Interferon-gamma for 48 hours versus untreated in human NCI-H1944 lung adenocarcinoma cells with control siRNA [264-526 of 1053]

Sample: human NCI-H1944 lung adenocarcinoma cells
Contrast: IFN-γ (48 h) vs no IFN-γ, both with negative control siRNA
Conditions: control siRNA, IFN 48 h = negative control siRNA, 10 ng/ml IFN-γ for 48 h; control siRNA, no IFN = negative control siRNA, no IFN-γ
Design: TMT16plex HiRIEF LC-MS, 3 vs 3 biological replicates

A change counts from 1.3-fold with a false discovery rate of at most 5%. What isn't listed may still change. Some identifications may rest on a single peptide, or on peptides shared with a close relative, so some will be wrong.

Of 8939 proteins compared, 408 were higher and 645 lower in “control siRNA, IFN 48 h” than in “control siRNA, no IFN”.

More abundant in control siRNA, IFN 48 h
gene	description	fold_change	replicates_agreeing
NFIX	Nuclear factor 1 X-type	1.7-fold	3/3
OPTN	Optineurin	1.7-fold	3/3
ABCB11	Bile salt export pump	1.7-fold	3/3
TRIM21	E3 ubiquitin-protein ligase TRIM21	1.7-fold	3/3
DALRD3	DALR anticodon-binding domain-containing protein 3	1.7-fold	3/3
NUAK1	NUAK family SNF1-like kinase 1	1.7-fold	3/3
NIBAN1	Protein Niban 1	1.7-fold	3/3
RPS6KA6	Ribosomal protein S6 kinase alpha-6	1.7-fold	3/3
ERN1	Serine/threonine-protein kinase/endoribonuclease IRE1	1.7-fold	3/3
STAT1	Signal transducer and activator of transcription 1-alpha/beta	1.7-fold	3/3
CD47	Leukocyte surface antigen CD47	1.7-fold	3/3
ORM1	Alpha-1-acid glycoprotein 1	1.7-fold	3/3
TCEAL9	Transcription elongation factor A protein-like 9	1.7-fold	3/3
NT5C3A	Cytosolic 5'-nucleotidase 3A	1.7-fold	3/3
SP100	Nuclear autoantigen Sp-100	1.6-fold	3/3
LGALS9	Galectin-9	1.6-fold	3/3
KLHDC7B	Kelch domain-containing protein 7B	1.6-fold	3/3
SYNC	Syncoilin	1.6-fold	3/3
DTX3L	E3 ubiquitin-protein ligase DTX3L	1.6-fold	3/3
ZNF280C	Zinc finger protein 280C	1.6-fold	3/3
ORM2	Alpha-1-acid glycoprotein 2	1.6-fold	3/3
FYB1	FYN-binding protein 1	1.6-fold	3/3
TTLL6	Tubulin polyglutamylase TTLL6	1.6-fold	3/3
ISG15	Ubiquitin-like protein ISG15	1.6-fold	3/3
HK2	Hexokinase-2	1.6-fold	3/3
IFIT5	Interferon-induced protein with tetratricopeptide repeats 5	1.6-fold	3/3
SLC7A2	Cationic amino acid transporter 2	1.6-fold	3/3
PLSCR1	Phospholipid scramblase 1	1.6-fold	3/3
GUK1	Guanylate kinase	1.6-fold	3/3
IFI35	Interferon-induced 35 kDa protein	1.6-fold	3/3
CALCOCO2	Calcium-binding and coiled-coil domain-containing protein 2	1.6-fold	3/3
MERTK	Tyrosine-protein kinase Mer	1.6-fold	3/3
WDR25	WD repeat-containing protein 25	1.6-fold	3/3
APOBEC3F	DNA dC->dU-editing enzyme APOBEC-3F	1.6-fold	3/3
RETREG1	Reticulophagy regulator 1	1.6-fold	3/3
MEF2D	Myocyte-specific enhancer factor 2D	1.6-fold	3/3
MDM2	E3 ubiquitin-protein ligase Mdm2	1.6-fold	3/3
PCDH1	Protocadherin-1	1.6-fold	3/3
CCNL1	Cyclin-L1	1.6-fold	3/3
SMIM13	Small integral membrane protein 13	1.6-fold	3/3
TEX55	Testis-specific expressed protein 55	1.6-fold	3/3
IFIH1	Interferon-induced helicase C domain-containing protein 1	1.6-fold	3/3
SULT2B1	Sulfotransferase 2B1	1.6-fold	3/3
ZNF587	Zinc finger protein 587	1.6-fold	3/3
GSDMD	Gasdermin-D	1.6-fold	3/3
CEACAM1	Cell adhesion molecule CEACAM1	1.6-fold	3/3
CSF1	Macrophage colony-stimulating factor 1	1.6-fold	3/3
FAS	Tumor necrosis factor receptor superfamily member 6	1.6-fold	3/3
OAS3	2'-5'-oligoadenylate synthase 3	1.6-fold	3/3
TAPBP	Tapasin	1.6-fold	3/3
TCEA2	Transcription elongation factor A protein 2	1.6-fold	3/3
TNFRSF10B	Tumor necrosis factor receptor superfamily member 10B	1.5-fold	3/3
BTN3A1	Butyrophilin subfamily 3 member A1	1.5-fold	3/3
COL6A2	Collagen alpha-2(VI) chain	1.5-fold	3/3
TGM2	Protein-glutamine gamma-glutamyltransferase 2	1.5-fold	3/3
PXDC1	PX domain-containing protein 1	1.5-fold	3/3
NMI	N-myc-interactor	1.5-fold	3/3
AMOTL2	Angiomotin-like protein 2	1.5-fold	3/3
SLCO4A1	Solute carrier organic anion transporter family member 4A1	1.5-fold	3/3
PDK4	[Pyruvate dehydrogenase (acetyl-transferring)] kinase isozyme 4, mitochondrial	1.5-fold	3/3
SEPSECS	O-phosphoseryl-tRNA(Sec) selenium transferase	1.5-fold	3/3
LRRC23	Leucine-rich repeat-containing protein 23	1.5-fold	3/3
TOPORS	E3 ubiquitin-protein ligase Topors	1.5-fold	3/3
MELTF	Melanotransferrin	1.5-fold	3/3
ZRSR2	U2 small nuclear ribonucleoprotein auxiliary factor 35 kDa subunit-related protein 2	1.5-fold	3/3
STX16	Syntaxin-16	1.5-fold	3/3
TUSC3	Dolichyl-diphosphooligosaccharide--protein glycosyltransferase subunit TUSC3	1.5-fold	3/3
SAMD11	Sterile alpha motif domain-containing protein 11	1.5-fold	3/3
TNC	Tenascin	1.5-fold	3/3
ABCB1	ATP-dependent translocase ABCB1	1.5-fold	3/3
SEMA4F	Semaphorin-4F	1.5-fold	3/3
ZBTB24	Zinc finger and BTB domain-containing protein 24	1.5-fold	3/3
PPTC7	Protein phosphatase PTC7 homolog	1.5-fold	3/3
TYMP	Thymidine phosphorylase	1.5-fold	3/3
RAB20	Ras-related protein Rab-20	1.5-fold	3/3
RAB43	Ras-related protein Rab-43	1.5-fold	3/3
FOXQ1	Forkhead box protein Q1	1.5-fold	3/3
PIK3AP1	Phosphoinositide 3-kinase adapter protein 1	1.5-fold	3/3
L3HYPDH	Trans-3-hydroxy-L-proline dehydratase	1.5-fold	3/3
XRN1	5'-3' exoribonuclease 1	1.5-fold	3/3
CRYL1	Lambda-crystallin homolog	1.5-fold	3/3
LURAP1L	Leucine rich adaptor protein 1-like	1.5-fold	3/3
RHBDF2	Inactive rhomboid protein 2	1.5-fold	3/3
CBR3	Carbonyl reductase [NADPH] 3	1.5-fold	3/3
FAM133A	Protein FAM133A	1.5-fold	3/3
CCDC82	Coiled-coil domain-containing protein 82	1.5-fold	3/3
CYLD	Ubiquitin carboxyl-terminal hydrolase CYLD	1.5-fold	3/3
OVCA2	Esterase OVCA2	1.5-fold	3/3
MAFK	Transcription factor MafK	1.5-fold	3/3
ORAI1	Calcium release-activated calcium channel protein 1	1.5-fold	3/3
PARP10	Protein mono-ADP-ribosyltransferase PARP10	1.5-fold	3/3
KDSR	3-ketodihydrosphingosine reductase	1.5-fold	3/3
RHBDD1	Rhomboid-related protein 4	1.5-fold	3/3
SHFL	Shiftless antiviral inhibitor of ribosomal frameshifting protein	1.5-fold	3/3
BCO1	Beta,beta-carotene 15,15'-dioxygenase	1.5-fold	3/3
TRANK1	TPR and ankyrin repeat-containing protein 1	1.5-fold	3/3
CCNA1	Cyclin-A1	1.5-fold	3/3
MYO1G	Unconventional myosin-Ig	1.5-fold	3/3
SLC1A4	Neutral amino acid transporter A	1.5-fold	3/3
ZEB1	Zinc finger E-box-binding homeobox 1	1.5-fold	3/3
CBLB	E3 ubiquitin-protein ligase CBL-B	1.5-fold	3/3
SGTB	Small glutamine-rich tetratricopeptide repeat-containing protein beta	1.5-fold	3/3
ALDH3B2	Aldehyde dehydrogenase family 3 member B2	1.5-fold	3/3
CAMLG	Guided entry of tail-anchored proteins factor CAMLG	1.5-fold	3/3
LZTS1	Leucine zipper putative tumor suppressor 1	1.5-fold	3/3
GBP3	Guanylate-binding protein 3	1.5-fold	3/3
ATF6	Cyclic AMP-dependent transcription factor ATF-6 alpha	1.5-fold	3/3
DUSP1	Dual specificity protein phosphatase 1	1.5-fold	3/3
GDPD1	Lysophospholipase D GDPD1	1.5-fold	3/3
VIM	Vimentin	1.5-fold	3/3
NFYC	Nuclear transcription factor Y subunit gamma	1.5-fold	3/3
VNN1	Pantetheinase	1.5-fold	3/3
ERAP1	Endoplasmic reticulum aminopeptidase 1	1.5-fold	3/3
SP140L	Nuclear body protein SP140-like protein	1.5-fold	3/3
SLC51B	Organic solute transporter subunit beta	1.5-fold	3/3
IL32	Interleukin-32	1.5-fold	3/3
SLC38A2	Sodium-coupled neutral amino acid symporter 2	1.4-fold	3/3
SMIM19	Small integral membrane protein 19	1.4-fold	3/3
IFIT1	Antiviral innate immune response effector IFIT1	1.4-fold	3/3
ZC3H6	Zinc finger CCCH domain-containing protein 6	1.4-fold	3/3
HSPA1L	Heat shock 70 kDa protein 1-like	1.4-fold	3/3
CD55	Complement decay-accelerating factor	1.4-fold	3/3
MAGEA1	Melanoma-associated antigen 1	1.4-fold	3/3
DHX58	ATP-dependent RNA helicase DHX58	1.4-fold	3/3
IFI30	Gamma-interferon-inducible lysosomal thiol reductase	1.4-fold	3/3
NBR1	Next to BRCA1 gene 1 protein	1.4-fold	3/3
CADM2	Cell adhesion molecule 2	1.4-fold	3/3
ZDBF2	DBF4-type zinc finger-containing protein 2	1.4-fold	3/3
URM1	Ubiquitin-related modifier 1	1.4-fold	3/3
PLEKHH2	Pleckstrin homology domain-containing family H member 2	1.4-fold	3/3
CLK1	Dual specificity protein kinase CLK1	1.4-fold	3/3

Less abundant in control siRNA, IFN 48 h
gene_name	protein_name	fold_change	replicates_agreeing
CCND3	G1/S-specific cyclin-D3	1.7-fold	3/3
P4HA2	Prolyl 4-hydroxylase subunit alpha-2	1.7-fold	3/3
FILIP1	Filamin-A-interacting protein 1	1.7-fold	3/3
HGFAC	Hepatocyte growth factor activator serine protease	1.7-fold	3/3
LSM5	U6 snRNA-associated Sm-like protein LSm5	1.7-fold	3/3
TIMM8B	Mitochondrial import inner membrane translocase subunit Tim8 B	1.7-fold	3/3
HYLS1	Centriolar and ciliogenesis-associated protein HYLS1	1.7-fold	3/3
DCBLD2	Discoidin, CUB and LCCL domain-containing protein 2	1.7-fold	3/3
GGCX	Vitamin K-dependent gamma-carboxylase	1.7-fold	3/3
AP1G2	AP-1 complex subunit gamma-like 2	1.7-fold	3/3
SCD	Stearoyl-CoA desaturase	1.7-fold	3/3
DTX2	Probable E3 ubiquitin-protein ligase DTX2	1.7-fold	3/3
RPGRIP1L	Protein fantom	1.7-fold	3/3
MUC5AC	Mucin-5AC	1.7-fold	3/3
GCNT2	N-acetyllactosaminide beta-1,6-N-acetylglucosaminyl-transferase	1.7-fold	3/3
PHF19	PHD finger protein 19	1.7-fold	3/3
ST6GAL1	Beta-galactoside alpha-2,6-sialyltransferase 1	1.7-fold	3/3
CCN1	CCN family member 1	1.7-fold	3/3
TTC31	Tetratricopeptide repeat protein 31	1.7-fold	3/3
DGKH	Diacylglycerol kinase eta	1.7-fold	3/3
ARHGEF33	Rho guanine nucleotide exchange factor 33	1.6-fold	3/3
LEKR1	Protein LEKR1	1.6-fold	3/3
SPP1	Osteopontin	1.6-fold	3/3
LRRC75A	Leucine-rich repeat-containing protein 75A	1.6-fold	3/3
CDKN1A	Cyclin-dependent kinase inhibitor 1	1.6-fold	3/3
LRP5	Low-density lipoprotein receptor-related protein 5	1.6-fold	3/3
FBXO44	F-box only protein 44	1.6-fold	3/3
C14orf119	Uncharacterized protein C14orf119	1.6-fold	3/3
HMGCR	3-hydroxy-3-methylglutaryl-coenzyme A reductase	1.6-fold	3/3
NOL4	Nucleolar protein 4	1.6-fold	3/3
ZHX1	Zinc fingers and homeoboxes protein 1	1.6-fold	3/3
S100A12	Protein S100-A12	1.6-fold	3/3
NIN	Ninein	1.6-fold	3/3
HCFC2	Host cell factor 2	1.6-fold	3/3
DMAC1	Distal membrane-arm assembly complex protein 1	1.6-fold	3/3
STYX	Serine/threonine/tyrosine-interacting protein	1.6-fold	3/3
MYO10	Unconventional myosin-X	1.6-fold	3/3
WDR76	WD repeat-containing protein 76	1.6-fold	3/3
CMIP	C-Maf-inducing protein	1.6-fold	3/3
SEMA4D	Semaphorin-4D	1.6-fold	3/3
FDFT1	Squalene synthase	1.6-fold	3/3
SPON1	Spondin-1	1.6-fold	3/3
DYNC2I2	Cytoplasmic dynein 2 intermediate chain 2	1.6-fold	3/3
ZNF729	Zinc finger protein 729	1.6-fold	3/3
RHPN2	Rhophilin-2	1.6-fold	3/3
HSPB8	Heat shock protein beta-8	1.6-fold	3/3
FAM241B	Protein FAM241B	1.6-fold	3/3
DEPDC1B	DEP domain-containing protein 1B	1.6-fold	3/3
HOXC10	Homeobox protein Hox-C10	1.6-fold	3/3
LIPA	Lysosomal acid lipase/cholesteryl ester hydrolase	1.6-fold	3/3
AOX1	Aldehyde oxidase	1.6-fold	3/3
CENPE	Centromere-associated protein E	1.6-fold	3/3
EEF2K	Eukaryotic elongation factor 2 kinase	1.6-fold	3/3
NUFIP1	FMR1-interacting protein NUFIP1	1.6-fold	3/3
FOLR1	Folate receptor alpha	1.6-fold	3/3
RAD18	E3 ubiquitin-protein ligase RAD18	1.6-fold	3/3
PDSS1	All trans-polyprenyl-diphosphate synthase PDSS1	1.6-fold	3/3
STARD3	StAR-related lipid transfer protein 3	1.6-fold	3/3
SIDT2	SID1 transmembrane family member 2	1.6-fold	3/3
TNIP3	TNFAIP3-interacting protein 3	1.6-fold	3/3
RRM2	Ribonucleoside-diphosphate reductase subunit M2	1.6-fold	3/3
SLC8B1	Mitochondrial sodium/calcium exchanger protein	1.6-fold	3/3
PPP2R1B	Serine/threonine-protein phosphatase 2A 65 kDa regulatory subunit A beta isoform	1.6-fold	3/3
VSIG10L	V-set and immunoglobulin domain-containing protein 10-like	1.6-fold	3/3
ASXL1	Polycomb group protein ASXL1	1.6-fold	3/3
LAMC2	Laminin subunit gamma-2	1.6-fold	3/3
SLC46A3	Lysosomal proton-coupled steroid conjugate and bile acid symporter SLC46A3	1.6-fold	3/3
CRYAB	Alpha-crystallin B chain	1.6-fold	3/3
LGR4	Leucine-rich repeat-containing G-protein coupled receptor 4	1.6-fold	3/3
PFKFB3	6-phosphofructo-2-kinase/fructose-2,6-bisphosphatase 3	1.6-fold	3/3
CLTRN	Collectrin	1.6-fold	3/3
MCTP1	Multiple C2 and transmembrane domain-containing protein 1	1.6-fold	3/3
TENT5A	Terminal nucleotidyltransferase 5A	1.6-fold	3/3
ZNF681	Zinc finger protein 681	1.6-fold	3/3
ATP13A2	Polyamine-transporting ATPase 13A2	1.6-fold	3/3
MSMO1	Methylsterol monooxygenase 1	1.6-fold	3/3
GPC1	Glypican-1	1.6-fold	3/3
C1QTNF6	Complement C1q tumor necrosis factor-related protein 6	1.6-fold	3/3
NEK6	Serine/threonine-protein kinase Nek6	1.6-fold	3/3
IRF2	Interferon regulatory factor 2	1.6-fold	3/3
PHLDA2	Pleckstrin homology-like domain family A member 2	1.6-fold	3/3
SERF2	Small EDRK-rich factor 2	1.6-fold	3/3
BMP1	Bone morphogenetic protein 1	1.6-fold	3/3
BST2	Bone marrow stromal antigen 2	1.6-fold	3/3
GCNT3	Beta-1,3-galactosyl-O-glycosyl-glycoprotein beta-1,6-N-acetylglucosaminyltransferase 3	1.6-fold	3/3
KIF20A	Kinesin-like protein KIF20A	1.6-fold	3/3
PDZK1	Na(+)/H(+) exchange regulatory cofactor NHE-RF3	1.6-fold	3/3
RUNX1	Runt-related transcription factor 1	1.6-fold	3/3
AKIRIN2	Akirin-2	1.6-fold	3/3
PTPN18	Tyrosine-protein phosphatase non-receptor type 18	1.6-fold	3/3
KPNA2	Importin subunit alpha-1	1.5-fold	3/3
ARHGEF26	Rho guanine nucleotide exchange factor 26	1.5-fold	3/3
MALSU1	Mitochondrial assembly of ribosomal large subunit protein 1	1.5-fold	3/3
MLF2	Myeloid leukemia factor 2	1.5-fold	3/3
SQLE	Squalene monooxygenase	1.5-fold	3/3
IGFBP3	Insulin-like growth factor-binding protein 3	1.5-fold	3/3
IFNAR1	Interferon alpha/beta receptor 1	1.5-fold	3/3
ZNF780B	Zinc finger protein 780B	1.5-fold	3/3
TNRC6A	Trinucleotide repeat-containing gene 6A protein	1.5-fold	3/3
RAP1GAP	Rap1 GTPase-activating protein 1	1.5-fold	3/3
JOSD2	Josephin-2	1.5-fold	3/3
EPS8L3	Epidermal growth factor receptor kinase substrate 8-like protein 3	1.5-fold	3/3
SPA17	Sperm surface protein Sp17	1.5-fold	3/3
ZBTB11	Zinc finger and BTB domain-containing protein 11	1.5-fold	3/3
FAT1	Protocadherin Fat 1	1.5-fold	3/3
ECD	Protein ecdysoneless homolog	1.5-fold	3/3
EPHB3	Ephrin type-B receptor 3	1.5-fold	3/3
DEPDC7	DEP domain-containing protein 7	1.5-fold	3/3
RWDD4	RWD domain-containing protein 4	1.5-fold	3/3
FOXC1	Forkhead box protein C1	1.5-fold	3/3
NAV1	Neuron navigator 1	1.5-fold	3/3
SPACA9	Sperm acrosome-associated protein 9	1.5-fold	3/3
RAB15	Ras-related protein Rab-15	1.5-fold	3/3
BUB1B	Mitotic checkpoint serine/threonine-protein kinase BUB1 beta	1.5-fold	3/3
VILL	Villin-like protein	1.5-fold	3/3
GJA1	Gap junction alpha-1 protein	1.5-fold	3/3
NECAB3	N-terminal EF-hand calcium-binding protein 3	1.5-fold	3/3
DNASE2	Deoxyribonuclease-2-alpha	1.5-fold	3/3
EPS8L1	Epidermal growth factor receptor kinase substrate 8-like protein 1	1.5-fold	3/3
ANKS6	Ankyrin repeat and SAM domain-containing protein 6	1.5-fold	3/3
RASSF3	Ras association domain-containing protein 3	1.5-fold	3/3
MCM10	Protein MCM10 homolog	1.5-fold	3/3
TTC3	E3 ubiquitin-protein ligase TTC3	1.5-fold	3/3
SPINT1	Kunitz-type protease inhibitor 1	1.5-fold	3/3
PANK3	Pantothenate kinase 3	1.5-fold	3/3
ANKRD13C	Ankyrin repeat domain-containing protein 13C	1.5-fold	3/3
SPAG5	Sperm-associated antigen 5	1.5-fold	3/3
MAMLD1	Mastermind-like domain-containing protein 1	1.5-fold	3/3
IL1R1	Interleukin-1 receptor type 1	1.5-fold	3/3
SYNPO2	Synaptopodin-2	1.5-fold	3/3
UCK2	Uridine-cytidine kinase 2	1.5-fold	3/3
NSD1	Histone-lysine N-methyltransferase, H3 lysine-36 specific	1.5-fold	3/3